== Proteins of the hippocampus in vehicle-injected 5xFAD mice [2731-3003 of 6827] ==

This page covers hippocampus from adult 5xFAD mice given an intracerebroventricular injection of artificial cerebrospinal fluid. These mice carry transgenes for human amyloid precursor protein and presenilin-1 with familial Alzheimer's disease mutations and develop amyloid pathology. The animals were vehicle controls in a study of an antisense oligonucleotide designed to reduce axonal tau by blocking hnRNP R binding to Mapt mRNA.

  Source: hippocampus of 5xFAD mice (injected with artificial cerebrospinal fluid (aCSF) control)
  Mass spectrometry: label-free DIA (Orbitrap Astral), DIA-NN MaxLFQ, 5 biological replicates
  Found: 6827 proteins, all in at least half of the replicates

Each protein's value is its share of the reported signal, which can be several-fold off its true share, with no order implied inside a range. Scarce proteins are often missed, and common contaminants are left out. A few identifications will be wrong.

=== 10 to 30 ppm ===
symbol,accession,name
2900026A02Rik,A0A1D5RLN6,RIKEN cDNA 2900026A02 gene
Abcb1a,P21447,ATP-dependent translocase ABCB1
Abcd2,Q61285,ATP-binding cassette sub-family D member 2
Abcg2,Q7TMS5,Broad substrate specificity ATP-binding cassette transporter ABCG2
Actn2,Q9JI91,Alpha-actinin-2
Actr1a,P61164,Alpha-centractin
Adpgk,Q8VDL4,ADP-dependent glucokinase
Aga,Q64191,N(4)-(beta-N-acetylglucosaminyl)-L-asparaginase
Agpat5,Q9D1E8,1-acyl-sn-glycerol-3-phosphate acyltransferase epsilon
Akap10,O88845,"A-kinase anchor protein 10, mitochondrial"
Anapc4,Q91W96,Anaphase-promoting complex subunit 4
Ankrd29,A0A3Q4EGJ3,Ankyrin repeat domain 29
Apbb1,Q9QXJ1,Amyloid beta precursor protein binding family B member 1
Arg1,Q61176,Arginase-1
Arhgap17,Q3UIA2,Rho GTPase-activating protein 17
Arhgef11,Q68FM7,Rho guanine nucleotide exchange factor (GEF) 11
Ark2n,Q8BH50,Protein ARK2N
Armc8,Q9DBR3,Armadillo repeat-containing protein 8
Armh3,Q6PD19,Armadillo-like helical domain-containing protein 3
Arsa,P50428,Arylsulfatase A
Arxes1/Arxes2,C0HK79,Adipocyte-related X-chromosome expressed sequence 1
Atpaf2,Q91YY4,ATP synthase mitochondrial F1 complex assembly factor 2
Bace1,P56818,Beta-secretase 1
Bag1,Q60739,BAG family molecular chaperone regulator 1
Blvrb,Q923D2,Flavin reductase (NADPH)
Bmerb1,Q8R1Y2,bMERB domain-containing protein 1
Bnip3l,Q9Z2F7,BCL2/adenovirus E1B 19 kDa protein-interacting protein 3-like
Bod1l,E9Q6J5,Biorientation of chromosomes in cell division protein 1-like 1
Bsdc1,Q80Y55,BSD domain-containing protein 1
C1qtnf5,Q8K479,Complement C1q tumor necrosis factor-related protein 5
C3,P01027,Complement C3
Ca7,Q9ERQ8,Carbonic anhydrase 7
Ca8,P28651,Carbonic anhydrase-related protein
Capn1,O35350,Calpain-1 catalytic subunit
Casp3,P70677,Caspase-3
Ccdc51,Q3URS9,Mitochondrial potassium channel
Ccdc6,D3YZP9,Coiled-coil domain-containing protein 6
Cda,P56389,Cytidine deaminase
Cdkn2aip,Q8BI72,CDKN2A-interacting protein
Cds1,P98191,Phosphatidate cytidylyltransferase 1
Celf3,Q8CIN6,CUGBP Elav-like family member 3
Chmp3,Q9CQ10,Charged multivesicular body protein 3
Clcn4,Q61418,H(+)/Cl(-) exchange transporter 4
Clmn,Q8C5W0,Calmin
Clns1a,Q61189,Methylosome subunit pICln
Cmc4,Q61908,Cx9C motif-containing protein 4
Cmip,Q9D486,C-Maf-inducing protein
Cntfr,O88507,Ciliary neurotrophic factor receptor subunit alpha
Cog3,Q8CI04,Conserved oligomeric Golgi complex subunit 3
Cog7,Q3UM29,Conserved oligomeric Golgi complex subunit 7
Commd9,Q8K2Q0,COMM domain-containing protein 9
Cops7b,Q8BV13,COP9 signalosome complex subunit 7b
Coq5,Q9CXI0,"2-methoxy-6-polyprenyl-1,4-benzoquinol methylase, mitochondrial"
Coq8a,Q60936,"Atypical kinase COQ8A, mitochondrial"
Coro1b,Q9WUM3,Coronin-1B
Cox20,Q9D7J4,"Cytochrome c oxidase assembly protein COX20, mitochondrial"
Cpne3,Q8BT60,Copine-3
Csnk1a1,Q8BK63,Casein kinase I isoform alpha
Cstf3,Q99LI7,Cleavage stimulation factor subunit 3
Ctnnd2,O35927,Catenin delta-2
Cuedc2,Q9CXX9,CUE domain-containing protein 2
Custos,Q3UY34,Protein CUSTOS
Cyp2s1,Q9DBX6,Cytochrome P450 2S1
Cyp4x1,Q6A152,Cytochrome P450 4X1
Cyp51a1,Q8K0C4,Lanosterol 14-alpha demethylase
Daam1,Q8BPM0,Disheveled-associated activator of morphogenesis 1
Dars1,Q922B2,"Aspartate--tRNA ligase, cytoplasmic"
Dcun1d4,Q8CCA0,DCN1-like protein 4
Ddr1,Q03146,Epithelial discoidin domain-containing receptor 1
Dek,Q7TNV0,Protein DEK
Derpc,P0CG14,Decreased expression in renal and prostate cancer protein
Dpy19l1,A6X919,Protein C-mannosyl-transferase DPY19L1
Dr1,Q91WV0,Protein Dr1
Dus2,Q9D7B1,tRNA-dihydrouridine(20) synthase [NAD(P)+]-like
Echdc2,Q3TLP5,"Enoyl-CoA hydratase domain-containing protein 2, mitochondrial"
Eef1akmt2,Q9D853,EEF1A lysine methyltransferase 2
Eif2a,Q8BJW6,Eukaryotic translation initiation factor 2A
Eif4a2,P10630,Eukaryotic initiation factor 4A-II
Eif6,O55135,Eukaryotic translation initiation factor 6
Elp6,Q8BK75,Elongator complex protein 6
Emc4,Q9CZX9,ER membrane protein complex subunit 4
Entpd5,Q9WUZ9,Ectonucleoside triphosphate diphosphohydrolase 5
Erlin2,Q8BFZ9,Erlin-2
Esyt2,Q3TZZ7,Extended synaptotagmin-2
Etf1,Q8BWY3,Eukaryotic peptide chain release factor subunit 1
Etnk1,Q9D4V0,Ethanolamine kinase 1
Fa2h,Q5MPP0,Fatty acid 2-hydroxylase
Fam107b,Q3TGF2,Protein FAM107B
Farsa,Q8C0C7,Phenylalanine--tRNA ligase alpha subunit
Fcho2,Q3UQN2,F-BAR domain only protein 2
Fetub,Q9QXC1,Fetuin-B
Fga,E9PV24,Fibrinogen alpha chain
Flad1,Q8R123,FAD synthase
Fmo1,P50285,Flavin-containing monooxygenase 1
Fnta,Q61239,Protein farnesyltransferase/geranylgeranyltransferase type-1 subunit alpha
Foxk2,Q3UCQ1,Forkhead box protein K2
Fuca1,Q99LJ1,Tissue alpha-L-fucosidase
Fuom,Q8R2K1,Fucose mutarotase
Gab1,Q9QYY0,GRB2-associated-binding protein 1
Gabbr1,Q9WV18,Gamma-aminobutyric acid type B receptor subunit 1
Gapvd1,Q6PAR5,GTPase-activating protein and VPS9 domain-containing protein 1
Gatb,Q99JT1,"Glutamyl-tRNA(Gln) amidotransferase subunit B, mitochondrial"
Gatc,Q8CBY0,"Glutamyl-tRNA(Gln) amidotransferase subunit C, mitochondrial"
Gba2,Q69ZF3,Non-lysosomal glucosylceramidase
Gdpgp1,Q3TLS3,GDP-D-glucose phosphorylase 1
Get1,Q8K0D7,Guided entry of tail-anchored proteins factor 1
Gng12,Q9DAS9,Guanine nucleotide-binding protein G(I)/G(S)/G(O) subunit gamma-12
Golm1,Q91XA2,Golgi membrane protein 1
Gpr107,Q8BUV8,Protein GPR107
Gprc5b,Q923Z0,G-protein coupled receptor family C group 5 member B
Grb2,Q60631,Growth factor receptor-bound protein 2
Grid1,Q61627,"Glutamate receptor ionotropic, delta-1"
Grm1,P97772,Metabotropic glutamate receptor 1
Gucy1b1,O54865,Guanylate cyclase soluble subunit beta-1
Hacd2,Q9D3B1,Very-long-chain (3R)-3-hydroxyacyl-CoA dehydratase 2
Hmgb3,O54879,High mobility group protein B3
Hmgcs2,P54869,"Hydroxymethylglutaryl-CoA synthase, mitochondrial"
Hnrnpa2b1,O88569,Heterogeneous nuclear ribonucleoproteins A2/B1
Hnrnpa3,Q8BG05,Heterogeneous nuclear ribonucleoprotein A3
Hopx,Q8R1H0,Homeodomain-only protein
Hpx,Q91X72,Hemopexin
Hsd17b7,O88736,3-keto-steroid reductase/17-beta-hydroxysteroid dehydrogenase 7
Htatip2,Q9Z2G9,Protein HTATIP2
Igbp1,Q61249,Immunoglobulin-binding protein 1
Ighg3,A0A075B5P5,Immunoglobulin heavy constant gamma 3
Igkv13-84,A0A140T8N3,Immunoglobulin kappa chain variable 13-84
Ilf3,Q9Z1X4,Interleukin enhancer-binding factor 3
Inmt,P40936,Indolethylamine N-methyltransferase
Inpp5d,Q9ES52,"Phosphatidylinositol 3,4,5-trisphosphate 5-phosphatase 1"
Jam2,Q9JI59,Junctional adhesion molecule B
Kcnc2,Q14B80,Voltage-gated potassium channel KCNC2
Kcnc3,Q63959,Voltage-gated potassium channel KCNC3
Kcnip3,Q9QXT8,Calsenilin
Kdm1a,Q6ZQ88,Lysine-specific histone demethylase 1A
Lhfpl4,Q5U4E0,LHFPL tetraspan subfamily member 4 protein
Lmf1,Q3U3R4,Lipase maturation factor 1
Ltn1,Q6A009,E3 ubiquitin-protein ligase listerin
Lyrm9,Q3UN90,LYR motif-containing protein 9
Macrod2,Q3UYG8,ADP-ribose glycohydrolase MACROD2
Man2a2,Q8BRK9,Alpha-mannosidase 2x
Manba,Q8K2I4,Beta-mannosidase
Map2k2,Q63932,Dual specificity mitogen-activated protein kinase kinase 2
Mars2,Q499X9,"Methionine--tRNA ligase, mitochondrial"
Mfsd10,Q9D2V8,Major facilitator superfamily domain-containing protein 10
Mgst1,Q91VS7,Microsomal glutathione S-transferase 1
Mia3,Q8BI84,Transport and Golgi organization protein 1 homolog
Mindy2,Q6PDI6,Ubiquitin carboxyl-terminal hydrolase MINDY-2
Msmo1,Q9CRA4,Methylsterol monooxygenase 1
Mxra7,Q9CZH7,Matrix-remodeling-associated protein 7
Mybbp1a,Q7TPV4,Myb-binding protein 1A
Mzt1,Q8BUR9,Mitotic-spindle organizing protein 1
Naa25,Q8BWZ3,"N-alpha-acetyltransferase 25, NatB auxiliary subunit"
Naglu,O88325,Alpha-N-acetylglucosaminidase
Nanp,Q9CPT3,N-acylneuraminate-9-phosphatase
Nasp,Q99MD9,Nuclear autoantigenic sperm protein
Nav3,Q80TN7,Neuron navigator 3
Ncbp2as2,A0A0J9YTR2,Ncbp2 antisense 2 (head to head)
Npepl1,Q6NSR8,Probable aminopeptidase NPEPL1
Nt5c3b,Q3UFY7,7-methylguanosine phosphate-specific 5'-nucleotidase
Nup50,Q9JIH2,Nuclear pore complex protein Nup50
Omp,Q64288,Olfactory marker protein
Parg,O88622,Poly(ADP-ribose) glycohydrolase
Parva,Q9EPC1,Alpha-parvin
Pc,Q05920,"Pyruvate carboxylase, mitochondrial"
Pcbd1,P61458,Pterin-4-alpha-carbinolamine dehydratase
Pcnx3,Q8VI59,Pecanex-like protein 3
Pdk2,Q9JK42,"[Pyruvate dehydrogenase (acetyl-transferring)] kinase isozyme 2, mitochondrial"
Pgam5,Q8BX10,"Serine/threonine-protein phosphatase PGAM5, mitochondrial"
Pggt1b,Q8BUY9,Geranylgeranyl transferase type-1 subunit beta
Pigs,Q6PD26,GPI-anchor transamidase component PIGS
Pik3c3,Q6PF93,Phosphatidylinositol 3-kinase catalytic subunit type 3
Pin1,Q9QUR7,Peptidyl-prolyl cis-trans isomerase NIMA-interacting 1
Plek,Q9JHK5,Pleckstrin
Plpp6,Q9D4F2,Polyisoprenoid diphosphate/phosphate phosphohydrolase PLPP6
Plxna2,P70207,Plexin-A2
Ppcs,Q8VDG5,Phosphopantothenate--cysteine ligase
Ppm1l,Q8BHN0,Protein phosphatase 1L
Ppox,P51175,Protoporphyrinogen oxidase
Ppp6r2,Q8R3Q2,Serine/threonine-protein phosphatase 6 regulatory subunit 2
Pycr3,Q9DCC4,Pyrroline-5-carboxylate reductase 3
Qars1,Q8BML9,Glutamine--tRNA ligase
Rab11fip5,Q8R361,Rab11 family-interacting protein 5
Rab1a,P62821,Ras-related protein Rab-1A
Rab27a,Q9ERI2,Ras-related protein Rab-27A
Rab28,Q99KL7,Ras-related protein Rab-28
Rab30,Q923S9,Ras-related protein Rab-30
Rabepk,Q8VCH5,Rab9 effector protein with kelch motifs
Ralgapa1,Q6GYP7,Ral GTPase-activating protein subunit alpha-1
Raph1,F2Z3U3,Ras association (RalGDS/AF-6) and pleckstrin homology domains 1
Rbm12,Q8R4X3,RNA-binding protein 12
Rfk,Q8CFV9,Riboflavin kinase
Rhot2,Q8JZN7,Mitochondrial Rho GTPase 2
Rigi,Q6Q899,Antiviral innate immune response receptor RIG-I
Rims3,Q80U57,Regulating synaptic membrane exocytosis protein 3
Ripor1,Q68FE6,Rho family-interacting cell polarization regulator 1
Rmdn1,Q9DCV4,Regulator of microtubule dynamics protein 1
Rnf11,Q9QYK7,RING finger protein 11
Rpl10a,P53026,Large ribosomal subunit protein uL1
Rpl27a,P14115,Large ribosomal subunit protein uL15
Rprd1b,Q9CSU0,Regulation of nuclear pre-mRNA domain-containing protein 1B
Rps6ka1,P18653,Ribosomal protein S6 kinase alpha-1
RtcA,Q9D7H3,RNA 3'-terminal phosphate cyclase
Scg5,P12961,Neuroendocrine protein 7B2
Scly,Q9JLI6,Selenocysteine lyase
Scn1a,A2APX8,Sodium channel protein type 1 subunit alpha
Sema7a,Q9QUR8,Semaphorin-7A
Serbp1,Q9CY58,SERPINE1 mRNA-binding protein 1
Sergef,Q80YD6,Secretion-regulating guanine nucleotide exchange factor
Sf3b1,Q99NB9,Splicing factor 3B subunit 1
Sgsm1,Q8BPQ7,Small G protein signaling modulator 1
Sh2b1,Q91ZM2,SH2B adapter protein 1
Shisa7,Q8C3Q5,Protein shisa-7
Slc13a5,Q67BT3,Na(+)/citrate cotransporter
Slc25a19,Q9DAM5,Mitochondrial thiamine pyrophosphate carrier
Slc33a1,Q99J27,Acetyl-coenzyme A transporter 1
Slc35a2,Q9R0M8,UDP-galactose translocator
Slc35a4,A0A087WQH8,"Solute carrier family 35, member A4"
Slc35e1,Q8CD26,Solute carrier family 35 member E1
Slc38a1,Q8K2P7,Sodium-coupled neutral amino acid symporter 1
Slc5a3,Q9JKZ2,Sodium/myo-inositol cotransporter
Slitrk1,Q810C1,SLIT and NTRK-like protein 1
Smarce1,O54941,SWI/SNF-related matrix-associated actin-dependent regulator of chromatin subfamily E member 1
Snrnp40,Q6PE01,U5 small nuclear ribonucleoprotein 40 kDa protein
Snrpa,Q62189,U1 small nuclear ribonucleoprotein A
Snx13,Q6PHS6,Sorting nexin-13
Snx19,Q6P4T1,Sorting nexin-19
Spcs2,Q9CYN2,Signal peptidase complex subunit 2
Srp68,Q8BMA6,Signal recognition particle subunit SRP68
Srpra,Q9DBG7,Signal recognition particle receptor subunit alpha
Ssbp1,Q9CYR0,"Single-stranded DNA-binding protein, mitochondrial"
Stard5,Q9EPQ7,StAR-related lipid transfer protein 5
Stk26,Q99JT2,Serine/threonine-protein kinase 26
Stxbp2,Q64324,Syntaxin-binding protein 2
Tapbp,Q9R233,Tapasin
Tbc1d22a,Q8R5A6,TBC1 domain family member 22A
Tbc1d9b,Q5SVR0,TBC1 domain family member 9B
Tbrg4,Q91YM4,FAST kinase domain-containing protein 4
Thada,A8C756,tRNA (32-2'-O)-methyltransferase regulator THADA
Thnsl1,Q8BH55,Threonine synthase-like 1
Tigar,Q8BZA9,"Fructose-2,6-bisphosphatase TIGAR"
Timm29,Q8BGX2,Mitochondrial import inner membrane translocase subunit Tim29
Tle5,P63002,TLE family member 5
Tmco1,Q921L3,Calcium load-activated calcium channel
Tmem135,Q9CYV5,Transmembrane protein 135
Tmem167a,Q9CR64,Protein kish-A
Tmem222,Q8BVA2,Transmembrane protein 222
Tmem230,Q8CIB6,Transmembrane protein 230
Tmem68,Q9D850,DGAT1/2-independent enzyme synthesizing storage lipids
Tmsb4x,P20065,Thymosin beta-4
Tmub1,Q9JMG3,Transmembrane and ubiquitin-like domain-containing protein 1
Tom1l1,Q923U0,TOM1-like protein 1
Tpm1,P58771,Tropomyosin alpha-1 chain
Trappc6b,Q9D289,Trafficking protein particle complex subunit 6B
Triap1,Q9D8Z2,TP53-regulated inhibitor of apoptosis 1
Tspan6,O70401,Tetraspanin-6
Ttll12,Q3UDE2,Tubulin--tyrosine ligase-like protein 12
Tusc2,Q9WVF8,Tumor suppressor candidate 2
Txndc15,Q6P6J9,Thioredoxin domain-containing protein 15
Ubap2l,Q80X50,Ubiquitin-associated protein 2-like
Ube4a,E9Q735,Ubiquitin conjugation factor E4 A
Ufl1,Q8CCJ3,E3 UFM1-protein ligase 1
Uqcc1,Q9CWU6,Ubiquinol-cytochrome c reductase complex assembly factor 1
Urod,P70697,Uroporphyrinogen decarboxylase
Uros,P51163,Uroporphyrinogen-III synthase
Vash1,Q8C1W1,Tubulinyl-Tyr carboxypeptidase 1
Vasp,P70460,Vasodilator-stimulated phosphoprotein
Vps53,Q8CCB4,Vacuolar protein sorting-associated protein 53 homolog
Vti1b,O88384,Vesicle transport through interaction with t-SNAREs homolog 1B
Washc5,Q8C2E7,WASH complex subunit 5
Wdr13,Q91V09,WD repeat-containing protein 13
Wipi2,Q80W47,WD repeat domain phosphoinositide-interacting protein 2
Xrn2,Q9DBR1,5'-3' exoribonuclease 2
Yjefn3,F6W8I0,YjeF N-terminal domain-containing protein 3